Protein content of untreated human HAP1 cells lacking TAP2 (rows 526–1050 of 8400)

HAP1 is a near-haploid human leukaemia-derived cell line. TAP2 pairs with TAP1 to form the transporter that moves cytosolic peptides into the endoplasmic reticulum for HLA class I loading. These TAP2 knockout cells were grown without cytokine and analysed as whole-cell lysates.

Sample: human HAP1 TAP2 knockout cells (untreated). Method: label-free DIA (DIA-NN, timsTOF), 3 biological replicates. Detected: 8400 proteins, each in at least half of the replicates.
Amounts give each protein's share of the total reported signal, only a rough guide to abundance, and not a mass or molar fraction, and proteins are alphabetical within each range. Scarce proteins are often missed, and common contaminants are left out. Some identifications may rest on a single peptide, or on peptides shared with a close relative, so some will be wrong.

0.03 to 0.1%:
gene,protein
AARS1,"Alanine--tRNA ligase, cytoplasmic"
ACAT1,"Acetyl-CoA acetyltransferase, mitochondrial"
ACAT2,"Acetyl-CoA acetyltransferase, cytosolic"
ACO2,"Aconitate hydratase, mitochondrial"
ACTG2,"Actin, gamma-enteric smooth muscle"
ADH5,Alcohol dehydrogenase class-3
AP2B1,AP-2 complex subunit beta
APEX1,DNA repair nuclease/redox regulator APEX1
API5,Apoptosis inhibitor 5
ATP1A1,Sodium/potassium-transporting ATPase subunit alpha-1
ATP5MF,"ATP synthase F(0) complex subunit f, mitochondrial"
ATXN10,Ataxin-10
BAG6,Large proline-rich protein BAG6
BLMH,Bleomycin hydrolase
BLVRA,Biliverdin reductase A
BOLA2,BolA-like protein 2
CAND1,Cullin-associated NEDD8-dissociated protein 1
CDC42,Cell division control protein 42 homolog
CDK1,Cyclin-dependent kinase 1
CELF1,CUGBP Elav-like family member 1
CENPVL1/CENPVL3/CENPVL2,Centromere protein V-like protein 1
CHD4,Chromodomain-helicase-DNA-binding protein 4
CLIC4,Chloride intracellular channel protein 4
CLNS1A,Methylosome subunit pICln
CLTA,Clathrin light chain A
COPB2,Coatomer subunit beta'
COX4I1,"Cytochrome c oxidase subunit 4 isoform 1, mitochondrial"
CPNE3,Copine-3
CPSF6,Cleavage and polyadenylation specificity factor subunit 6
CRMP1,Dihydropyrimidinase-related protein 1
CSDE1,Cold shock domain-containing protein E1
CYCS,Cytochrome c
DDX18,ATP-dependent RNA helicase DDX18
DHCR7,7-dehydrocholesterol reductase
DLD,"Dihydrolipoyl dehydrogenase, mitochondrial"
DNAJA2,DnaJ homolog subfamily A member 2
DYNLL1,"Dynein light chain 1, cytoplasmic"
EIF3F,Eukaryotic translation initiation factor 3 subunit F
EIF3G,Eukaryotic translation initiation factor 3 subunit G
EIF5B,Eukaryotic translation initiation factor 5B
ERH,Enhancer of rudimentary homolog
ETFB,Electron transfer flavoprotein subunit beta
EZR,Ezrin
FARSA,Phenylalanine--tRNA ligase alpha subunit
FBL,rRNA 2'-O-methyltransferase fibrillarin
FXR1,RNA-binding protein FXR1
GARS1,Glycine--tRNA ligase
GDI1,Rab GDP dissociation inhibitor alpha
GET3,ATPase GET3
GLUD1,"Glutamate dehydrogenase 1, mitochondrial"
GNB1,Guanine nucleotide-binding protein G(I)/G(S)/G(T) subunit beta-1
GTPBP4,GTP-binding protein 4
HADHB,"Trifunctional enzyme subunit beta, mitochondrial"
HM13,Signal peptide peptidase
HSD17B10,3-hydroxyacyl-CoA dehydrogenase type-2
JPT1,Jupiter microtubule associated homolog 1
LMNB2,Lamin-B2
LRRC59,Leucine-rich repeat-containing protein 59
LSM4,U6 snRNA-associated Sm-like protein LSm4
LUC7L2,Putative RNA-binding protein Luc7-like 2
MAP3K2,Mitogen-activated protein kinase kinase kinase 2
MARCKSL1,MARCKS-related protein
MAT2B,Methionine adenosyltransferase 2 subunit beta
MTCH2,Mitochondrial carrier homolog 2
MYG1,MYG1 exonuclease
NDUFAB1,"Acyl carrier protein, mitochondrial"
NFS1,Cysteine desulfurase
NOLC1,Nucleolar and coiled-body phosphoprotein 1
NOP2,28S rRNA (cytosine(4447)-C(5))-methyltransferase
NTMT1,N-terminal Xaa-Pro-Lys N-methyltransferase 1
NUP43,Nucleoporin Nup43
NUTF2,Nuclear transport factor 2
OAT,"Ornithine aminotransferase, mitochondrial"
OXSR1,Serine/threonine-protein kinase OSR1
PABPC4,Polyadenylate-binding protein 4
PABPN1,Polyadenylate-binding protein 2
PBK,Lymphokine-activated killer T-cell-originated protein kinase
PDHB,"Pyruvate dehydrogenase E1 component subunit beta, mitochondrial"
PNP,Purine nucleoside phosphorylase
PRDX4,Peroxiredoxin-4
PRPF19,Pre-mRNA-processing factor 19
PRPF6,Pre-mRNA-processing factor 6
PSIP1,PC4 and SFRS1-interacting protein
PSMB1,Proteasome subunit beta type-1
PSMC1,26S proteasome regulatory subunit 4
PSMD2,26S proteasome non-ATPase regulatory subunit 2
PSMD4,26S proteasome non-ATPase regulatory subunit 4
PSMD7,26S proteasome non-ATPase regulatory subunit 7
PSMD8,26S proteasome non-ATPase regulatory subunit 8
RAB1B,Ras-related protein Rab-1B
RAP1A,Ras-related protein Rap-1A
RARS1,"Arginine--tRNA ligase, cytoplasmic"
RBM4,RNA-binding protein 4
SEC23A,Protein transport protein Sec23A
SERPINB9,Serpin B9
SF3B1,Splicing factor 3B subunit 1
SKP1,S-phase kinase-associated protein 1
SLC25A13,"Electrogenic aspartate/glutamate antiporter SLC25A13, mitochondrial"
SNRPA1,U2 small nuclear ribonucleoprotein A'
SPTAN1,"Spectrin alpha chain, non-erythrocytic 1"
SPTBN1,"Spectrin beta chain, non-erythrocytic 1"
SRSF9,Serine/arginine-rich splicing factor 9
SSB,Lupus La protein
SSR1,Translocon-associated protein subunit alpha
SUB1,Activated RNA polymerase II transcriptional coactivator p15
SUMO2,Small ubiquitin-related modifier 2
SUPT16H,FACT complex subunit SPT16
TFRC,Transferrin receptor protein 1
TNS3,Tensin-3
TPM3,Tropomyosin alpha-3 chain
TRA2A,Transformer-2 protein homolog alpha
TRA2B,Transformer-2 protein homolog beta
TTLL12,Tubulin--tyrosine ligase-like protein 12
TXNDC12,Thioredoxin domain-containing protein 12
UBE2I,SUMO-conjugating enzyme UBC9
UGDH,UDP-glucose 6-dehydrogenase
VPS35,Vacuolar protein sorting-associated protein 35
WDR77,Methylosome protein WDR77
YWHAG,14-3-3 protein gamma
ZMPSTE24,CAAX prenyl protease 1 homolog

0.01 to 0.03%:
gene,protein name
AASDHPPT,L-aminoadipate-semialdehyde dehydrogenase-phosphopantetheinyl transferase
ABCE1,ATP-binding cassette sub-family E member 1
ABCF1,ATP-binding cassette sub-family F member 1
ACAA2,"3-ketoacyl-CoA thiolase, mitochondrial"
ACACA,Acetyl-CoA carboxylase 1
ACTL6A,Actin-like protein 6A
ACTN1,Alpha-actinin-1
ACTR1A,Alpha-centractin
ACTR2,Actin-related protein 2
ADAR,Double-stranded RNA-specific adenosine deaminase
ADSL,Adenylosuccinate lyase
ADSS2,Adenylosuccinate synthetase isozyme 2
AGL,Glycogen debranching enzyme
AIMP1,Aminoacyl tRNA synthase complex-interacting multifunctional protein 1
AIMP2,Aminoacyl tRNA synthase complex-interacting multifunctional protein 2
ALDH7A1,Alpha-aminoadipic semialdehyde dehydrogenase
ALDH9A1,4-trimethylaminobutyraldehyde dehydrogenase
ALYREF,THO complex subunit 4
ANP32E,Acidic leucine-rich nuclear phosphoprotein 32 family member E
AP1B1,AP-1 complex subunit beta-1
AP2A1,AP-2 complex subunit alpha-1
AP2M1,AP-2 complex subunit mu
AP3B1,AP-3 complex subunit beta-1
APEH,Acylamino-acid-releasing enzyme
ARF4,ADP-ribosylation factor 4
ARL6IP5,PRA1 family protein 3
ARPC1A,Actin-related protein 2/3 complex subunit 1A
ARPC2,Actin-related protein 2/3 complex subunit 2
ARPC4,Actin-related protein 2/3 complex subunit 4
ATP5PD,"ATP synthase peripheral stalk subunit d, mitochondrial"
ATP5PO,"ATP synthase peripheral stalk subunit OSCP, mitochondrial"
ATP6V1A,V-type proton ATPase catalytic subunit A
BASP1,Brain acid soluble protein 1
BCAP31,B-cell receptor-associated protein 31
BCAT1,"Branched-chain-amino-acid aminotransferase, cytosolic"
BLVRB,Flavin reductase (NADPH)
BOP1,Ribosome biogenesis protein BOP1
BZW2,eIF5-mimic protein 1
CALU,Calumenin
CAP1,Adenylyl cyclase-associated protein 1
CAPN1,Calpain-1 catalytic subunit
CARHSP1,Calcium-regulated heat-stable protein 1
CARS1,"Cysteine--tRNA ligase, cytoplasmic"
CASP6,Caspase-6
CBR1,Carbonyl reductase [NADPH] 1
CBS,Cystathionine beta-synthase
CBX3,Chromobox protein homolog 3
CCAR2,Cell cycle and apoptosis regulator protein 2
CCP110,Centriolar coiled-coil protein of 110 kDa
CDC5L,Cell division cycle 5-like protein
CDV3,Protein CDV3 homolog
CEBPZ,CCAAT/enhancer-binding protein zeta
CEPT1,Choline/ethanolaminephosphotransferase 1
CFL2,Cofilin-2
CHCHD2,Coiled-coil-helix-coiled-coil-helix domain-containing protein 2
CHERP,Calcium homeostasis endoplasmic reticulum protein
CKAP5,Cytoskeleton-associated protein 5
CLUH,Clustered mitochondria protein homolog
CNBP,CCHC-type zinc finger nucleic acid binding protein
CNDP2,Cytosolic non-specific dipeptidase
CNN2,Calponin-2
COPA,Coatomer subunit alpha
COPB1,Coatomer subunit beta
COPG1,Coatomer subunit gamma-1
COPS4,COP9 signalosome complex subunit 4
CORO1C,Coronin-1C
COX5A,"Cytochrome c oxidase subunit 5A, mitochondrial"
CPSF3,Cleavage and polyadenylation specificity factor subunit 3
CPVL,Probable serine carboxypeptidase CPVL
CSNK2A1,Casein kinase II subunit alpha
CTBP1,C-terminal-binding protein 1
CTH,Cystathionine gamma-lyase
CTNNBL1,Beta-catenin-like protein 1
CTPS1,CTP synthase 1
CTPS2,CTP synthase 2
CTSB,Cathepsin B
CTSD,Cathepsin D
CUL4B,Cullin-4B
CYB5R3,NADH-cytochrome b5 reductase 3
CYP51A1,Lanosterol 14-alpha demethylase
DAD1,Dolichyl-diphosphooligosaccharide--protein glycosyltransferase subunit DAD1
DCTPP1,dCTP pyrophosphatase 1
DDX23,Probable ATP-dependent RNA helicase DDX23
DDX27,Probable ATP-dependent RNA helicase DDX27
DDX39A,ATP-dependent RNA helicase DDX39A
DDX42,ATP-dependent RNA helicase DDX42
DDX46,Probable ATP-dependent RNA helicase DDX46
DENR,Density-regulated protein
DHCR24,Delta(24)-sterol reductase
DHFR,Dihydrofolate reductase
DLAT,"Dihydrolipoyllysine-residue acetyltransferase component of pyruvate dehydrogenase complex, mitochondrial"
DLST,"Dihydrolipoyllysine-residue succinyltransferase component of 2-oxoglutarate dehydrogenase complex, mitochondrial"
DNAJA1,DnaJ homolog subfamily A member 1
DNAJA3,"DnaJ homolog subfamily A member 3, mitochondrial"
DNAJB1,DnaJ homolog subfamily B member 1
DNAJC7,DnaJ homolog subfamily C member 7
DNAJC8,DnaJ homolog subfamily C member 8
DNM2,Dynamin-2
DNMT1,DNA (cytosine-5)-methyltransferase 1
DPYSL5,Dihydropyrimidinase-related protein 5
DRG2,Developmentally-regulated GTP-binding protein 2
DSTN,Destrin
DYNC1LI1,Cytoplasmic dynein 1 light intermediate chain 1
DYNLRB1,Dynein light chain roadblock-type 1
EBP,"3-beta-hydroxysteroid-Delta(8),Delta(7)-isomerase"
ECHS1,"Enoyl-CoA hydratase, mitochondrial"
ECI1,"Enoyl-CoA delta isomerase 1, mitochondrial"
EEF1E1,Eukaryotic translation elongation factor 1 epsilon-1
EFL1,Elongation factor-like GTPase 1
EIF2A,Eukaryotic translation initiation factor 2A
EIF2AK2,"Interferon-induced, double-stranded RNA-activated protein kinase"
EIF2B3,Translation initiation factor eIF2B subunit gamma
EIF2S1,Eukaryotic translation initiation factor 2 subunit 1
EIF3J,Eukaryotic translation initiation factor 3 subunit J
EIF3K,Eukaryotic translation initiation factor 3 subunit K
EIF3L,Eukaryotic translation initiation factor 3 subunit L
EIF3M,Eukaryotic translation initiation factor 3 subunit M
EIF4EBP1,Eukaryotic translation initiation factor 4E-binding protein 1
EIF4G2,Eukaryotic translation initiation factor 4 gamma 2
EIF5,Eukaryotic translation initiation factor 5
EIF6,Eukaryotic translation initiation factor 6
ELOC,Elongin-C
EMG1,Ribosomal RNA small subunit methyltransferase NEP1
ENAH,Protein enabled homolog
ENO2,Gamma-enolase
FADS2,Acyl-CoA 6-desaturase
FAM98B,Protein FAM98B
FDFT1,Squalene synthase
FEN1,Flap endonuclease 1
FKBP1A,Peptidyl-prolyl cis-trans isomerase FKBP1A
FLNB,Filamin-B
G3BP2,Ras GTPase-activating protein-binding protein 2
GAMT,Guanidinoacetate N-methyltransferase
GAR1,H/ACA ribonucleoprotein complex subunit 1
GCN1,Stalled ribosome sensor GCN1
GCSH,"Glycine cleavage system H protein, mitochondrial"
GEMIN5,Gem-associated protein 5
GFPT1,Glutamine--fructose-6-phosphate aminotransferase [isomerizing] 1
GLOD4,Glyoxalase domain-containing protein 4
GLRX3,Glutaredoxin-3
GNB2,Guanine nucleotide-binding protein G(I)/G(S)/G(T) subunit beta-2
GNL3,Guanine nucleotide-binding protein-like 3
GOT1,"Aspartate aminotransferase, cytoplasmic"
GPC4,Glypican-4
GPX1,Glutathione peroxidase 1
GRPEL1,"GrpE protein homolog 1, mitochondrial"
GRSF1,G-rich sequence factor 1
GRWD1,Glutamate-rich WD repeat-containing protein 1
GSPT1,Eukaryotic peptide chain release factor GTP-binding subunit ERF3A
H2AC4/H2AC25/H2AC6,Histone H2A type 1-B/E
H3C1/H3-3A/H3C15,Histone H3.1
HACD3,Very-long-chain (3R)-3-hydroxyacyl-CoA dehydratase 3
HADHA,"Trifunctional enzyme subunit alpha, mitochondrial"
HARS1,"Histidine--tRNA ligase, cytoplasmic"
HCFC1,Host cell factor 1
HINT1,Adenosine 5'-monophosphoramidase HINT1
HK1,Hexokinase-1
HK2,Hexokinase-2
HMGB3,High mobility group protein B3
HMMR,Hyaluronan mediated motility receptor
HNRNPH2,Heterogeneous nuclear ribonucleoprotein H2
HNRNPUL1,Heterogeneous nuclear ribonucleoprotein U-like protein 1
HP1BP3,Heterochromatin protein 1-binding protein 3
HSD17B4,Peroxisomal multifunctional enzyme type 2
HSPA4L,Heat shock 70 kDa protein 4L
HTATSF1,17S U2 SnRNP complex component HTATSF1
HUWE1,E3 ubiquitin-protein ligase HUWE1
HYOU1,Hypoxia up-regulated protein 1
IDE,Insulin-degrading enzyme
IDH3B,"Isocitrate dehydrogenase [NAD] subunit beta, mitochondrial"
IGF2BP1,Insulin-like growth factor 2 mRNA-binding protein 1
IGF2BP3,Insulin-like growth factor 2 mRNA-binding protein 3
IMMT,MICOS complex subunit MIC60
IMPA1,Inositol monophosphatase 1
IPO4,Importin-4
IQGAP1,Ras GTPase-activating-like protein IQGAP1
ITGB6,Integrin beta-6
ITPA,Inosine triphosphate pyrophosphatase
JPT2,Jupiter microtubule associated homolog 2
KIF2C,Kinesin-like protein KIF2C
KIF5B,Kinesin-1 heavy chain
KPNA3,Importin subunit alpha-4
KPNA4,Importin subunit alpha-3
LARP1,La-related protein 1
LMAN2,Vesicular integral-membrane protein VIP36
LONP1,"Lon protease homolog, mitochondrial"
LRRC40,Leucine-rich repeat-containing protein 40
LSM6,U6 snRNA-associated Sm-like protein LSm6
LSS,Lanosterol synthase
LTA4H,Leukotriene A-4 hydrolase
LUC7L,Putative RNA-binding protein Luc7-like 1
MAGED2,Melanoma-associated antigen D2
MAP1B,Microtubule-associated protein 1B
MAPK1,Mitogen-activated protein kinase 1
MAPRE1,Microtubule-associated protein RP/EB family member 1
MARCKS,Myristoylated alanine-rich C-kinase substrate
MAVS,Mitochondrial antiviral-signaling protein
MCTS1,Malignant T-cell-amplified sequence 1
ME2,"NAD-dependent malic enzyme, mitochondrial"
MIOS,GATOR2 complex protein MIOS
MKI67,Proliferation marker protein Ki-67
MOGS,Mannosyl-oligosaccharide glucosidase
MRPS34,Small ribosomal subunit protein mS34
MRTO4,mRNA turnover protein 4 homolog
MSH6,DNA mismatch repair protein Msh6
MTHFD1L,"Monofunctional C1-tetrahydrofolate synthase, mitochondrial"
MTO1,"5-taurinomethyluridine-[tRNA] synthase subunit MTO1, mitochondrial"
MTREX,Exosome RNA helicase MTR4
MTX1,Metaxin-1
MYEF2,Myelin expression factor 2
MYH10,Myosin-10
MYL6,Myosin light polypeptide 6
NAA10,N-alpha-acetyltransferase 10
NAA15,"N-alpha-acetyltransferase 15, NatA auxiliary subunit"
NAP1L4,Nucleosome assembly protein 1-like 4
NCAPD2,Condensin complex subunit 1
NDUFV2,"NADH dehydrogenase [ubiquinone] flavoprotein 2, mitochondrial"
NFU1,"NFU1 iron-sulfur cluster scaffold homolog, mitochondrial"
NME1,Nucleoside diphosphate kinase A
NNT,"NAD(P) transhydrogenase, mitochondrial"
NOB1,RNA-binding protein NOB1
NOP56,Nucleolar protein 56
NUDT21,Cleavage and polyadenylation specificity factor subunit 5
NUMA1,Nuclear mitotic apparatus protein 1
NUP107,Nuclear pore complex protein Nup107
NUP155,Nuclear pore complex protein Nup155
NUP210,Nuclear pore membrane glycoprotein 210
NUP50,Nuclear pore complex protein Nup50
NUP88,Nuclear pore complex protein Nup88
NUP93,Nuclear pore complex protein Nup93
NXN,Nucleoredoxin
OGDH,2-oxoglutarate dehydrogenase complex component E1
OTUB1,Ubiquitin thioesterase OTUB1
PAIP1,Polyadenylate-binding protein-interacting protein 1
PAK2,Serine/threonine-protein kinase PAK 2
PCNP,PEST proteolytic signal-containing nuclear protein
PDCD5,Programmed cell death protein 5
PELP1,"Proline-, glutamic acid- and leucine-rich protein 1"
PES1,Pescadillo homolog
PFKM,"ATP-dependent 6-phosphofructokinase, muscle type"
PGAM5,"Serine/threonine-protein phosphatase PGAM5, mitochondrial"
PGLS,6-phosphogluconolactonase
PHF5A,PHD finger-like domain-containing protein 5A
PHIP,PH-interacting protein
PLK1,Serine/threonine-protein kinase PLK1
PLS3,Plastin-3
PMPCB,Mitochondrial-processing peptidase subunit beta
PNN,Pinin
PNPT1,"Polyribonucleotide nucleotidyltransferase 1, mitochondrial"
POLDIP2,Polymerase delta-interacting protein 2
POLR2B,DNA-directed RNA polymerase II subunit RPB2
POR,NADPH--cytochrome P450 reductase
POTEI,POTE ankyrin domain family member I
PPAT,Amidophosphoribosyltransferase
PPID,Peptidyl-prolyl cis-trans isomerase D
PPIL1,Peptidyl-prolyl cis-trans isomerase-like 1
PPM1G,Protein phosphatase 1G
PPME1,Protein phosphatase methylesterase 1
PPP1CA,Serine/threonine-protein phosphatase PP1-alpha catalytic subunit
PPP2R2A,Serine/threonine-protein phosphatase 2A 55 kDa regulatory subunit B alpha isoform
PRDX5,"Peroxiredoxin-5, mitochondrial"
PRMT1,Protein arginine N-methyltransferase 1
PRPF3,U4/U6 small nuclear ribonucleoprotein Prp3
PRPF4,U4/U6 small nuclear ribonucleoprotein Prp4
PRPF40A,Pre-mRNA-processing factor 40 homolog A
PSMA3,Proteasome subunit alpha type-3
PSMB2,Proteasome subunit beta type-2
PSMB3,Proteasome subunit beta type-3
PSMB5,Proteasome subunit beta type-5
PSMB7,Proteasome subunit beta type-7
PSMC4,26S proteasome regulatory subunit 6B
PSMC6,26S proteasome regulatory subunit 10B
PSMD12,26S proteasome non-ATPase regulatory subunit 12
PSMD13,26S proteasome non-ATPase regulatory subunit 13
PSMD14,26S proteasome non-ATPase regulatory subunit 14
PSMD3,26S proteasome non-ATPase regulatory subunit 3
PSMD6,26S proteasome non-ATPase regulatory subunit 6
PSME1,Proteasome activator complex subunit 1
PSME3,Proteasome activator complex subunit 3
PSPH,Phosphoserine phosphatase
PTPA,Serine/threonine-protein phosphatase 2A activator
RAB18,Ras-related protein Rab-18
RAB2A,Ras-related protein Rab-2A
RAB35,Ras-related protein Rab-35
RAB6A,Ras-related protein Rab-6A
RAD21,Double-strand-break repair protein rad21 homolog
RAD23B,UV excision repair protein RAD23 homolog B
RAD54L2,Helicase ARIP4
RALA,Ras-related protein Ral-A
RALY,RNA-binding protein Raly
RANBP1,Ran-specific GTPase-activating protein
RANGAP1,Ran GTPase-activating protein 1
RBM12,RNA-binding protein 12
RBM8A,RNA-binding protein 8A
RFC2,Replication factor C subunit 2
RFC5,Replication factor C subunit 5
RIF1,Telomere-associated protein RIF1
RNH1,Ribonuclease inhibitor
RNPEP,Aminopeptidase B
RNPS1,RNA-binding protein with serine-rich domain 1
RPA1,Replication protein A 70 kDa DNA-binding subunit
RPL22L1,Ribosomal protein eL22-like
RPLP1,Large ribosomal subunit protein P1
RPN2,Dolichyl-diphosphooligosaccharide--protein glycosyltransferase subunit 2
RPS24,Small ribosomal subunit protein eS24
RPS26,Small ribosomal subunit protein eS26
RRP12,RRP12-like protein
RSL1D1,Ribosomal L1 domain-containing protein 1
RTN3,Reticulon-3
RTN4,Reticulon-4
SACM1L,Phosphatidylinositol-3-phosphatase SAC1
SAE1,SUMO-activating enzyme subunit 1
SAR1A,Small COPII coat GTPase SAR1A
SARNP,SAP domain-containing ribonucleoprotein
SART3,"Spliceosome associated factor 3, U4/U6 recycling protein"
SCAMP1,Secretory carrier-associated membrane protein 1
SCD,Stearoyl-CoA desaturase
SEC11A,Signal peptidase complex catalytic subunit SEC11A
SEC24C,Protein transport protein Sec24C
SEC31A,Protein transport protein Sec31A
SEPTIN11,Septin-11
SEPTIN7,Septin-7
SEPTIN9,Septin-9
SERPINB6,Serpin B6
SERPINH1,Serpin H1
SF3A1,Splicing factor 3A subunit 1
SF3A2,Splicing factor 3A subunit 2
SF3A3,Splicing factor 3A subunit 3
SF3B5,Splicing factor 3B subunit 5
SF3B6,Splicing factor 3B subunit 6
SH3BGRL,Adapter SH3BGRL
SH3GL1,Endophilin-A2
SLC25A1,"Tricarboxylate transport protein, mitochondrial"
SLC25A11,Mitochondrial 2-oxoglutarate/malate carrier protein
SLC25A4,ADP/ATP translocase 1
SLC38A5,Sodium-coupled neutral amino acid transporter 5
SMAD2,Mothers against decapentaplegic homolog 2
SMARCA4,SWI/SNF-related matrix-associated actin-dependent regulator of chromatin subfamily A member 4
SMARCC1,SWI/SNF complex subunit SMARCC1
SMC1A,Structural maintenance of chromosomes protein 1A
SMC2,Structural maintenance of chromosomes protein 2
SMS,Spermine synthase
SMU1,WD40 repeat-containing protein SMU1
SNRNP40,U5 small nuclear ribonucleoprotein 40 kDa protein
SNRPA,U1 small nuclear ribonucleoprotein A
SNRPF,Small nuclear ribonucleoprotein F
SNRPGP15/SNRPG,Putative small nuclear ribonucleoprotein G-like protein 15
SNU13,NHP2-like protein 1
SOX2,Transcription factor SOX-2
SPCS2,Signal peptidase complex subunit 2
SRI,Sorcin
SRP9,Signal recognition particle 9 kDa protein
SRRT,Serrate RNA effector molecule homolog
SSR3,Translocon-associated protein subunit gamma
SSR4,Translocon-associated protein subunit delta
STAU1,Double-stranded RNA-binding protein Staufen homolog 1
STT3A,Dolichyl-diphosphooligosaccharide--protein glycosyltransferase subunit STT3A
STT3B,Dolichyl-diphosphooligosaccharide--protein glycosyltransferase subunit STT3B
SUCLG1,"Succinate--CoA ligase [ADP/GDP-forming] subunit alpha, mitochondrial"
SUGT1,Protein SGT1 homolog
TARDBP,TAR DNA-binding protein 43
TBCA,Tubulin-specific chaperone A
TBCB,Tubulin-folding cofactor B
TBCD,Tubulin-specific chaperone D
TCEA1,Transcription elongation factor A protein 1
TCERG1,Transcription elongation regulator 1
TECR,Very-long-chain enoyl-CoA reductase
TFAM,"Transcription factor A, mitochondrial"
TFG,Protein TFG
TIMM13,Mitochondrial import inner membrane translocase subunit Tim13
TLN1,Talin-1
TM9SF3,Transmembrane 9 superfamily member 3
TMED9,Transmembrane emp24 domain-containing protein 9
TNRC18,Trinucleotide repeat-containing gene 18 protein
TOMM34,Mitochondrial import receptor subunit TOM34
TOP2B,DNA topoisomerase 2-beta
TPR,Nucleoprotein TPR
TRIP13,Pachytene checkpoint protein 2 homolog
TSFM,"Elongation factor Ts, mitochondrial"
TSR1,Pre-rRNA-processing protein TSR1 homolog
TUBB6,Tubulin beta-6 chain
UBA2,SUMO-activating enzyme subunit 2
UBE2E2,Ubiquitin-conjugating enzyme E2 E2
UBE2M,NEDD8-conjugating enzyme Ubc12
UBE2S,Ubiquitin-conjugating enzyme E2 S
UBE2V1,Ubiquitin-conjugating enzyme E2 variant 1
UHRF1,E3 ubiquitin-protein ligase UHRF1
UPF1,Regulator of nonsense transcripts 1
UROD,Uroporphyrinogen decarboxylase
USP14,Ubiquitin carboxyl-terminal hydrolase 14
USP7,Ubiquitin carboxyl-terminal hydrolase 7
USP9X,Ubiquitin carboxyl-terminal hydrolase 9X
VAPA,Vesicle-associated membrane protein-associated protein A
VAT1,Synaptic vesicle membrane protein VAT-1 homolog
VCL,Vinculin
VPS26A,Vacuolar protein sorting-associated protein 26A
VPS29,Vacuolar protein sorting-associated protein 29
WARS1,"Tryptophan--tRNA ligase, cytoplasmic"
WDR1,WD repeat-containing protein 1
WDR12,Ribosome biogenesis protein WDR12
WDR18,WD repeat-containing protein 18
WDR43,WD repeat-containing protein 43
YBX3,Y-box-binding protein 3
YWHAH,14-3-3 protein eta
ZNF326,DBIRD complex subunit ZNF326